Pseudomonas putida PP_3157 – Inositol monophosphatase family protein

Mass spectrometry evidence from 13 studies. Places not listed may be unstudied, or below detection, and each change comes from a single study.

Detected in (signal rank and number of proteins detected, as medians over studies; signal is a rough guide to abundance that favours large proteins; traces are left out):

- cultured cells	no. 1000 of 2000 (13 studies, middle half 920 to 1100)

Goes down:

- Pseudomonas putida KT2440 engineered strain 2595 | 48 h vs 8 h in deepwell plates | 1.7× (n=3)
- Pseudomonas putida KT2440 cells | 50 uM PQQ vs DMSO, start-phase culture | 2.5× (n=4)